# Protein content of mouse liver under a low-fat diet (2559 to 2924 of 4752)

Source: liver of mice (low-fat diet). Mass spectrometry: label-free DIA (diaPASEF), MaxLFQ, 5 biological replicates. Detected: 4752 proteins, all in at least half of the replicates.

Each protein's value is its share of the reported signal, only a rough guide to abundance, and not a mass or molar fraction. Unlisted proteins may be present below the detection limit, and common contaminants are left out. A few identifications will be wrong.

| gene | protein name | share (ppm) |
| --- | --- | --- |
| Pja1 | E3 ubiquitin-protein ligase Praja-1 | 31 |
| Cast | Calpastatin | 31 |
| Sirt2 | NAD-dependent protein deacetylase sirtuin-2 | 31 |
| Efl1 | Elongation factor-like GTPase 1 | 31 |
| Pigs | GPI-anchor transamidase component PIGS | 31 |
| Txndc12 | Thioredoxin domain-containing protein 12 | 31 |
| Ppcs | Phosphopantothenate--cysteine ligase | 31 |
| Pak2 | Serine/threonine-protein kinase PAK 2 | 31 |
| Mrpl18 | Large ribosomal subunit protein uL18m | 31 |
| Exosc4 | Exosome complex component RRP41 | 31 |
| Mrpl13 | Large ribosomal subunit protein uL13m | 31 |
| Rras2 | Ras-related protein R-Ras2 | 31 |
| Tubg1 | Tubulin gamma-1 chain | 31 |
| Hdgfl2 | Hepatoma-derived growth factor-related protein 2 | 31 |
| Orm1 | Alpha-1-acid glycoprotein 1 | 31 |
| Smarcd2 | SWI/SNF-related matrix-associated actin-dependent regulator of chromatin subfamily D member 2 | 31 |
| Nagk | N-acetyl-D-glucosamine kinase | 31 |
| Vamp8 | Vesicle-associated membrane protein 8 | 31 |
| Ndrg1 | Protein NDRG1 | 31 |
| Pfdn1 | Prefoldin subunit 1 | 31 |
| Plcg1 | 1-phosphatidylinositol 4,5-bisphosphate phosphodiesterase gamma-1 | 30 |
| Maip1 | m-AAA protease-interacting protein 1, mitochondrial | 30 |
| Grn | Progranulin | 30 |
| Ilf2 | Interleukin enhancer-binding factor 2 | 30 |
| Arhgap1 | Rho GTPase-activating protein 1 | 30 |
| Mfn1 | Mitofusin-1 | 30 |
| Zfyve1 | Zinc finger FYVE domain-containing protein 1 | 30 |
| Amfr | E3 ubiquitin-protein ligase AMFR | 30 |
| Vps35l | VPS35 endosomal protein-sorting factor-like | 30 |
| Naaladl2 | N-acetylated alpha-linked acidic dipeptidase-like 2 | 30 |
| Kdelr2 | ER lumen protein-retaining receptor 2 | 30 |
| Sgk2 | Serine/threonine-protein kinase Sgk2 | 30 |
| Efr3a | Protein EFR3 homolog A | 30 |
| Phkg2 | Phosphorylase b kinase gamma catalytic chain, liver/testis isoform | 30 |
| Wasf2 | Actin-binding protein WASF2 | 30 |
| Clptm1 | Putative lipid scramblase CLPTM1 | 30 |
| Sntb1 | Beta-1-syntrophin | 30 |
| Hexa | Beta-hexosaminidase subunit alpha | 30 |
| Iigp1c |  | 30 |
| Dnajb6 | DnaJ homolog subfamily B member 6 | 30 |
| Eml2 | Echinoderm microtubule-associated protein-like 2 | 30 |
| Sc5d | Lathosterol oxidase | 30 |
| Commd8 | COMM domain-containing protein 8 | 30 |
| Dync1i2 | Cytoplasmic dynein 1 intermediate chain 2 | 30 |
| Arfgef2 | Brefeldin A-inhibited guanine nucleotide-exchange protein 2 | 30 |
| Jak1 | Tyrosine-protein kinase JAK1 | 30 |
| Rab8a | Ras-related protein Rab-8A | 30 |
| Cnp | 2',3'-cyclic-nucleotide 3'-phosphodiesterase | 30 |
| Ears2 | Nondiscriminating glutamyl-tRNA synthetase EARS2, mitochondrial | 30 |
| Ube2m | NEDD8-conjugating enzyme Ubc12 | 30 |
| Vps13c | Intermembrane lipid transfer protein VPS13C | 30 |
| Dsg2 | Desmoglein-2 | 30 |
| U2af1 | Splicing factor U2AF 35 kDa subunit | 30 |
| Fetub |  | 30 |
| Uap1l1 | UDP-N-acetylhexosamine pyrophosphorylase-like protein 1 | 29 |
| Srp9 | Signal recognition particle 9 kDa protein | 29 |
| Ythdf3 | YTH domain-containing family protein 3 | 29 |
| Marcks | Myristoylated alanine-rich C-kinase substrate | 29 |
| Atp9a | Probable phospholipid-transporting ATPase IIA | 29 |
| Vkorc1l1 | Vitamin K epoxide reductase complex subunit 1-like protein 1 | 29 |
| Arih2 | E3 ubiquitin-protein ligase ARIH2 | 29 |
| Slc25a17 | Peroxisomal membrane protein PMP34 | 29 |
| Rpl36a | Large ribosomal subunit protein eL42 | 29 |
| Plekha7 | Pleckstrin homology domain containing, family A member 7 | 29 |
| Tars2 | Threonine--tRNA ligase, mitochondrial | 29 |
| Gba1 | Lysosomal acid glucosylceramidase | 29 |
| Tns2 | Tensin 2 | 29 |
| Csrp1 | Cysteine and glycine-rich protein 1 | 29 |
| Naa10 | N-alpha-acetyltransferase 10 | 29 |
| Pcnp | PEST proteolytic signal-containing nuclear protein | 29 |
| Dhrs7b | Dehydrogenase/reductase SDR family member 7B | 29 |
| Ranbp2 | E3 SUMO-protein ligase RanBP2 | 29 |
| Fbxo22 | F-box only protein 22 | 29 |
| Mrpl50 | Large ribosomal subunit protein mL50 | 29 |
| Tbc1d15 | TBC1 domain family member 15 | 29 |
| Slc3a2 | Amino acid transporter heavy chain SLC3A2 | 29 |
| Plscr1 | Phospholipid scramblase 1 | 29 |
| Vps16 | Vacuolar protein sorting-associated protein 16 homolog | 29 |
| Trappc8 | Trafficking protein particle complex 8 | 29 |
| Snrnp70 | U1 small nuclear ribonucleoprotein 70 kDa | 29 |
| Fam234a | Protein FAM234A | 29 |
| Arhgef12 | Rho guanine nucleotide exchange factor 12 | 29 |
| Stx6 | Syntaxin-6 | 29 |
| Parp4 | Protein mono-ADP-ribosyltransferase PARP4 | 29 |
| Palmd | Palmdelphin | 29 |
| Txndc15 | Thioredoxin domain-containing protein 15 | 29 |
| Gigyf2 | GRB10 interacting GYF protein 2 | 29 |
| Usp15 | Ubiquitin carboxyl-terminal hydrolase 15 | 29 |
| Pabpc4 | Polyadenylate-binding protein | 29 |
| Arfip1 | Arfaptin-1 | 29 |
| Cryzl1 | Quinone oxidoreductase-like protein 1 | 29 |
| Hdac1 | Histone deacetylase 1 | 29 |
| Lsm2 | U6 snRNA-associated Sm-like protein LSm2 | 29 |
| Uba6 | Ubiquitin-like modifier-activating enzyme 6 | 29 |
| Them4 | Acyl-coenzyme A thioesterase THEM4 | 29 |
| Ppp2r5a | Serine/threonine-protein phosphatase 2A 56 kDa regulatory subunit alpha isoform | 28 |
| Arhgap17 | Rho GTPase-activating protein 17 | 28 |
| Cd82 | CD82 antigen | 28 |
| Lcmt1 | Leucine carboxyl methyltransferase 1 | 28 |
| Tollip | Toll-interacting protein | 28 |
| Mrps2 | Small ribosomal subunit protein uS2m | 28 |
| Chil4 | Chitinase-like protein 4 | 28 |
| Acot3 | Acyl-coenzyme A thioesterase 3 | 28 |
| Aars2 | Alanine--tRNA ligase, mitochondrial | 28 |
| Abca9 | ATP-binding cassette sub-family A member 9 | 28 |
| Cab39l | Calcium-binding protein 39-like | 28 |
| Stx12 | Syntaxin-12 | 28 |
| Arsb | Arylsulfatase B | 28 |
| Bcas3 | BCAS3 microtubule associated cell migration factor | 28 |
| Ykt6 | Synaptobrevin homolog YKT6 | 28 |
| Ascc3 | Activating signal cointegrator 1 complex subunit 3 | 28 |
| Hdac2 | Histone deacetylase 2 | 28 |
| Pik3r1 | Phosphatidylinositol 3-kinase regulatory subunit alpha | 28 |
| Naa15 | N(alpha)-acetyltransferase 15, NatA auxiliary subunit | 28 |
| Yes1 | Tyrosine-protein kinase Yes | 28 |
| Iscu | Iron-sulfur cluster assembly enzyme ISCU | 28 |
| Mob1b | MOB kinase activator 1B | 28 |
| Naa16 | N-alpha-acetyltransferase 16, NatA auxiliary subunit | 28 |
| Epb41l2 | Band 4.1-like protein 2 | 28 |
| Mcu | Calcium uniporter protein, mitochondrial | 28 |
| Emc4 | ER membrane protein complex subunit 4 | 28 |
| Bnip1 | Vesicle transport protein SEC20 | 28 |
| Itpr1 | Inositol 1,4,5-trisphosphate-gated calcium channel ITPR1 | 28 |
| Fmo4 | Dimethylaniline monooxygenase [N-oxide-forming] 4 | 28 |
| Flot2 | Flotillin-2 | 28 |
| Mcrip2 | MAPK regulated corepressor interacting protein 2 | 28 |
| Mrps9 | Small ribosomal subunit protein uS9m | 28 |
| Zc3h4 | Zinc finger CCCH domain-containing protein 4 | 28 |
| Ggact | Gamma-glutamylaminecyclotransferase | 28 |
| Snx6 | Sorting nexin-6 | 28 |
| Smc1a | Structural maintenance of chromosomes protein 1A | 28 |
| Nfkb1 | Nuclear factor NF-kappa-B p105 subunit | 28 |
| Ddx42 | ATP-dependent RNA helicase DDX42 | 28 |
| Vnn3 | Vascular non-inflammatory molecule 3 | 28 |
| Mfn2 | Mitofusin-2 | 28 |
| Pnpla8 | Calcium-independent phospholipase A2-gamma | 28 |
| Emc8 | ER membrane protein complex subunit 8 | 28 |
| Casp9 | Caspase-9 | 28 |
| Polr2a | DNA-directed RNA polymerase II subunit RPB1 | 28 |
| Rex1bd | Required for excision 1-B domain-containing protein | 28 |
| Dhx29 | ATP-dependent RNA helicase DHX29 | 28 |
| Gpx3 | Glutathione peroxidase 3 | 27 |
| Tango2 | Transport and Golgi organization 2 homolog | 27 |
| Eps15 | Epidermal growth factor receptor substrate 15 | 27 |
| Usp47 | Ubiquitin carboxyl-terminal hydrolase 47 | 27 |
| Fubp1 | Far upstream element-binding protein 1 | 27 |
| Ctbp1 | C-terminal-binding protein 1 | 27 |
| Eif4g3 | Eukaryotic translation initiation factor 4 gamma, 3 | 27 |
| Lrba | Lipopolysaccharide-responsive and beige-like anchor protein | 27 |
| Baz1b | Tyrosine-protein kinase BAZ1B | 27 |
| Adprs | ADP-ribosylhydrolase ARH3 | 27 |
| Dguok | Deoxyguanosine kinase, mitochondrial | 27 |
| Ptprd | Receptor-type tyrosine-protein phosphatase delta | 27 |
| Zc3h11a | Zinc finger CCCH domain-containing protein 11A | 27 |
| Slc6a12 | Sodium- and chloride-dependent betaine transporter | 27 |
| Tm7sf2 | Delta(14)-sterol reductase TM7SF2 | 27 |
| Pfkm | ATP-dependent 6-phosphofructokinase, muscle type | 27 |
| Nup93 | Nuclear pore complex protein Nup93 | 27 |
| Cygb | Cytoglobin | 27 |
| Nisch | Nischarin | 27 |
| Metap2 | Methionine aminopeptidase 2 | 27 |
| Yrdc | Threonylcarbamoyl-AMP synthase | 27 |
| Rnaset2a/Rnaset2b | Ribonuclease T2-A | 27 |
| Vps26b | Vacuolar protein sorting-associated protein 26B | 27 |
| Abraxas2 | BRISC complex subunit Abraxas 2 | 27 |
| Chmp4b | Charged multivesicular body protein 4b | 27 |
| Slc16a10 | Monocarboxylate transporter 10 | 27 |
| Dmd | Dystrophin | 27 |
| Slmap | Sarcolemmal membrane-associated protein | 27 |
| Tatdn1 | Deoxyribonuclease TATDN1 | 27 |
| Nup107 | Nuclear pore complex protein Nup107 | 27 |
| Gga1 | ADP-ribosylation factor-binding protein GGA1 | 27 |
| Ldhb | L-lactate dehydrogenase B chain | 27 |
| Rap1a | Ras-related protein Rap-1A | 27 |
| Eif4e | Eukaryotic translation initiation factor 4E | 27 |
| Usp10 | Ubiquitin carboxyl-terminal hydrolase 10 | 27 |
| Afm | Afamin | 27 |
| Mrpl11 | Large ribosomal subunit protein uL11m | 27 |
| Rabggtb | Geranylgeranyl transferase type-2 subunit beta | 27 |
| Pxk | PX domain-containing protein kinase-like protein | 27 |
| Nudt16 | U8 snoRNA-decapping enzyme | 27 |
| Gatd1 | Glutamine amidotransferase-like class 1 domain-containing protein 1 | 27 |
| Serpinh1 | Serpin H1 | 27 |
| Ndufaf6 | NADH dehydrogenase (ubiquinone) complex I, assembly factor 6 | 27 |
| Ralgapb | Ral GTPase-activating protein subunit beta | 27 |
| Puf60 | Poly(U)-binding-splicing factor PUF60 | 27 |
| Stxbp2 | Syntaxin-binding protein 2 | 27 |
| Dnaja2 | DnaJ homolog subfamily A member 2 | 27 |
| Pla2g6 | 85/88 kDa calcium-independent phospholipase A2 | 27 |
| Dhrs7 | Dehydrogenase/reductase 7 | 27 |
| Tcea1 | Transcription elongation factor A protein 1 | 27 |
| Odr4 | Protein odr-4 homolog | 27 |
| Atg16l1 | Autophagy-related protein 16-1 | 27 |
| Slc4a4 | Electrogenic sodium bicarbonate cotransporter 1 | 27 |
| Git2 | GIT ArfGAP 2 | 26 |
| Abhd6 | Monoacylglycerol lipase ABHD6 | 26 |
| Gnpda1 | Glucosamine-6-phosphate deaminase 1 | 26 |
| Mospd2 | Motile sperm domain-containing protein 2 | 26 |
| Pkp2 | Plakophilin-2 | 26 |
| Acox3 | Peroxisomal acyl-coenzyme A oxidase 3 | 26 |
| Nelfcd | Negative elongation factor D | 26 |
| Ube3c | Ubiquitin-protein ligase E3C | 26 |
| Ubp1 | Upstream-binding protein 1 | 26 |
| Mpp1 | 55 kDa erythrocyte membrane protein | 26 |
| Igkv4-55 | Immunoglobulin kappa variable 4-55 | 26 |
| Bzw1 | eIF5-mimic protein 2 | 26 |
| Stab1 | Stabilin-1 | 26 |
| Tsg101 | Tumor susceptibility gene 101 protein | 26 |
| Ppp4c | Serine/threonine-protein phosphatase 4 catalytic subunit | 26 |
| Sugt1 | Protein SGT1 homolog | 26 |
| Acbd3 | Golgi resident protein GCP60 | 26 |
| Nudt14 | Uridine diphosphate glucose pyrophosphatase NUDT14 | 26 |
| Eif2d | Eukaryotic translation initiation factor 2D | 26 |
| Nbas | Neuroblastoma amplified sequence | 26 |
| Vps18 | Vacuolar protein sorting-associated protein 18 homolog | 26 |
| Rptor | Regulatory-associated protein of mTOR | 26 |
| Atxn2l | Ataxin-2-like protein | 26 |
| Ddx19a | ATP-dependent RNA helicase DDX19A | 26 |
| Chmp7 | Charged multivesicular body protein 7 | 26 |
| Cdh1 | Cadherin-1 | 26 |
| Mrps7 | Small ribosomal subunit protein uS7m | 26 |
| Gmpr | GMP reductase 1 | 26 |
| Myo18a | Unconventional myosin-XVIIIa | 26 |
| Ppcdc | Phosphopantothenoylcysteine decarboxylase | 26 |
| Vav2 | Guanine nucleotide exchange factor VAV2 | 26 |
| Cisd2 | CDGSH iron-sulfur domain-containing protein 2 | 26 |
| Tbcd | Tubulin-specific chaperone D | 26 |
| Prkaca | cAMP-dependent protein kinase catalytic subunit alpha | 26 |
| Meak7 | MTOR-associated protein MEAK7 | 26 |
| Ccdc127 | Coiled-coil domain-containing protein 127 | 26 |
| Trmt112 | Multifunctional methyltransferase subunit TRM112-like protein | 26 |
| Lipc | Hepatic triacylglycerol lipase | 26 |
| Timm17b | Mitochondrial import inner membrane translocase subunit Tim17-B | 26 |
| Trit1 | tRNA dimethylallyltransferase | 26 |
| Srrm2 | Serine/arginine repetitive matrix protein 2 | 26 |
| Ngly1 | Peptide-N(4)-(N-acetyl-beta-glucosaminyl)asparagine amidase | 26 |
| Ppp4r3a | Serine/threonine-protein phosphatase 4 regulatory subunit 3A | 26 |
| Rraga | Ras-related GTP-binding protein A | 26 |
| Mapre2 | Microtubule-associated protein RP/EB family member 2 | 26 |
| Septin8 | Septin-8 | 26 |
| Derl2 | Derlin-2 | 26 |
| Abhd15 | Protein ABHD15 | 26 |
| Stk16 | Serine/threonine-protein kinase 16 | 26 |
| Ptpra | Receptor-type tyrosine-protein phosphatase alpha | 26 |
| Diablo | Diablo IAP-binding mitochondrial protein | 26 |
| Tjp3 |  | 26 |
| Pithd1 | PITH domain-containing protein 1 | 26 |
| Ubl4a | Ubiquitin-like protein 4A | 25 |
| Akt1s1 | AKT1 substrate 1 | 25 |
| Nat10 | RNA cytidine acetyltransferase | 25 |
| Cyp7a1 | Cytochrome P450 7A1 | 25 |
| Thbs1 | Thrombospondin-1 | 25 |
| Ranbp10 | Ran-binding protein 10 | 25 |
| Sqstm1 | Sequestosome-1 | 25 |
| Ylpm1 | YLP motif-containing protein 1 | 25 |
| Cdk5 | Cyclin-dependent kinase 5 | 25 |
| Tmem214 | Transmembrane protein 214 | 25 |
| Scfd2 | Sec1 family domain-containing protein 2 | 25 |
| Rxra | Retinoic acid receptor RXR-alpha | 25 |
| Sars2 | Serine--tRNA ligase, mitochondrial | 25 |
| Nck1 | SH2/SH3 adapter protein Nck1 | 25 |
| S100a9 | Protein S100-A9 | 25 |
| Osbp | Oxysterol-binding protein 1 | 25 |
| Tlcd4 | TLC domain-containing protein 4 | 25 |
| Dnajb1 | DnaJ homolog subfamily B member 1 | 25 |
| Mre11 | Double-strand break repair protein MRE11 | 25 |
| Ublcp1 | Ubiquitin-like domain-containing CTD phosphatase 1 | 25 |
| Dock2 | Dedicator of cytokinesis protein 2 | 25 |
| Cda | Cytidine deaminase | 25 |
| Pfas | Phosphoribosylformylglycinamidine synthase | 25 |
| Nolc1 | Nucleolar and coiled-body phosphoprotein 1 | 25 |
| Smap1 | Stromal membrane-associated protein 1 | 25 |
| Ppm1g | Protein phosphatase 1G | 25 |
| Creld2 | Protein disulfide isomerase Creld2 | 25 |
| Tbcb | Tubulin-folding cofactor B | 25 |
| Numb | Protein numb homolog | 25 |
| Tial1 |  | 25 |
| Dusp23 | Dual specificity protein phosphatase 23 | 25 |
| Pnpla6 | Patatin-like phospholipase domain-containing protein 6 | 25 |
| Rprd1b | Regulation of nuclear pre-mRNA domain-containing protein 1B | 25 |
| Rpa3 | Replication protein A 14 kDa subunit | 25 |
| Smarca2 | SWI/SNF related BAF chromatin remodeling complex subunit ATPase 2 | 25 |
| Luc7l | Putative RNA-binding protein Luc7-like 1 | 25 |
| Vps33a | Vacuolar protein sorting-associated protein 33A | 25 |
| Scyl2 | SCY1-like protein 2 | 25 |
| Golga5 | Golgin subfamily A member 5 | 25 |
| Dcaf11 | DDB1- and CUL4-associated factor 11 | 25 |
| Stab2 | Stabilin-2 | 25 |
| Cox7a2l | Cytochrome c oxidase subunit 7A2-like, mitochondrial | 25 |
| Golga2 | Golgin A2 | 25 |
| Cops7b | COP9 signalosome complex subunit 7b | 25 |
| Arpp19 | cAMP-regulated phosphoprotein 19 | 25 |
| Ctsl | Procathepsin L | 25 |
| U2surp | U2 snRNP-associated SURP motif-containing protein | 24 |
| Mrps34 | Small ribosomal subunit protein mS34 | 24 |
| Atp6v0d1 | V-type proton ATPase subunit d 1 | 24 |
| Itm2b | Integral membrane protein 2B | 24 |
| Ptk2b | Protein-tyrosine kinase 2-beta | 24 |
| Lzic | Protein LZIC | 24 |
| Supt5h | Transcription elongation factor SPT5 | 24 |
| Stx4 | Syntaxin-4 | 24 |
| Mrpl1 | Large ribosomal subunit protein uL1m | 24 |
| Lamb2 | Laminin subunit beta-2 | 24 |
| Tefm | Transcription elongation factor, mitochondrial | 24 |
| Marcksl1 | MARCKS-related protein | 24 |
| Safb2 | Scaffold attachment factor B2 | 24 |
| Sf3b6 | Splicing factor 3B subunit 6 | 24 |
| Mrpl45 | Large ribosomal subunit protein mL45 | 24 |
| Tex2 | Testis-expressed protein 2 | 24 |
| Ikbkb | Inhibitor of nuclear factor kappa-B kinase subunit beta | 24 |
| Eif2b5 | Translation initiation factor eIF2B subunit epsilon | 24 |
| Plpp3 | Phospholipid phosphatase 3 | 24 |
| Wrnip1 | ATPase WRNIP1 | 24 |
| Magi3 | Membrane-associated guanylate kinase, WW and PDZ domain-containing protein 3 | 24 |
| Hccs | Holocytochrome c-type synthase | 24 |
| Coq5 | 2-methoxy-6-polyprenyl-1,4-benzoquinol methylase, mitochondrial | 24 |
| Thtpa | Thiamine-triphosphatase | 24 |
| Sgsh |  | 24 |
| Pank1 | Pantothenate kinase 1 | 24 |
| Siae | Sialate O-acetylesterase | 24 |
| Tmlhe | Trimethyllysine dioxygenase, mitochondrial | 24 |
| Hnrnpul1 | Heterogeneous nuclear ribonucleoprotein U-like protein 1 | 24 |
| Sult1c2 | Sulfotransferase 1C2 | 24 |
| Ppp1r11 | E3 ubiquitin-protein ligase PPP1R11 | 24 |
| Fscn1 | Fascin | 24 |
| Dph5 | Diphthine methyl ester synthase | 24 |
| Dennd5b | DENN domain-containing protein 5B | 24 |
| Fam114a1 | Protein Noxp20 | 24 |
| Vps37b | Vacuolar protein sorting-associated protein 37B | 24 |
| Rab32 | Ras-related protein Rab-32 | 24 |
| Itga5 | Integrin alpha-5 | 24 |
| Trip6 | Thyroid receptor-interacting protein 6 | 24 |
| Cideb | Lipid transferase CIDEB | 24 |
| Ube2h | Ubiquitin-conjugating enzyme E2 H | 24 |
| Washc5 | WASH complex subunit 5 | 24 |
| Sbf1 | Myotubularin-related protein 5 | 24 |
| Srd5a1 | 3-oxo-5-alpha-steroid 4-dehydrogenase 1 | 24 |
| Snap29 | Synaptosomal-associated protein 29 | 24 |
| Luc7l3 | Luc7-like protein 3 | 24 |
| Ripk1 | Receptor-interacting serine/threonine-protein kinase 1 | 24 |
| Nfic | Nuclear factor 1 C-type | 23 |
| Mrps17 | Small ribosomal subunit protein uS17m | 23 |
| Shoc2 | Leucine-rich repeat protein SHOC-2 | 23 |
| Syap1 | Synapse-associated protein 1 | 23 |
| Stk24 | Serine/threonine-protein kinase 24 | 23 |
| Mmgt1 | ER membrane protein complex subunit 5 | 23 |
| Wapl | Wings apart-like protein homolog | 23 |
| Pla2g15 | Lysosomal phospholipase A and acyltransferase | 23 |
| Cdk6 | Cyclin-dependent kinase 6 | 23 |
| Polr2e | DNA-directed RNA polymerases I, II, and III subunit RPABC1 | 23 |
| Cpne2 | Copine-2 | 23 |
| Slc2a9 | Solute carrier family 2, facilitated glucose transporter member 9 | 23 |
| Nmral1 | NmrA-like family domain-containing protein 1 | 23 |
| Ppp2r5c | Serine/threonine-protein phosphatase 2A 56 kDa regulatory subunit gamma isoform | 23 |
| Ppp1r12a | Protein phosphatase 1 regulatory subunit 12A | 23 |
| Git1 | ARF GTPase-activating protein GIT1 | 23 |
| Kpna1 | Importin subunit alpha-5 | 23 |
| Tigar | Fructose-2,6-bisphosphatase TIGAR | 23 |
| Tjp2 | Tight junction protein 2 | 23 |
| Kank2 | KN motif and ankyrin repeat domain-containing protein 2 | 23 |
| Q9CYI0 | Protein Njmu-R1 | 23 |
| Ecm1 | Extracellular matrix protein 1 | 23 |
| Mocs3 | Adenylyltransferase and sulfurtransferase MOCS3 | 23 |
| Rimoc1 | RAB7A-interacting MON1-CCZ1 complex subunit 1 | 23 |
| Washc3 | WASH complex subunit 3 | 23 |
| Prmt1 | Protein arginine N-methyltransferase 1 | 23 |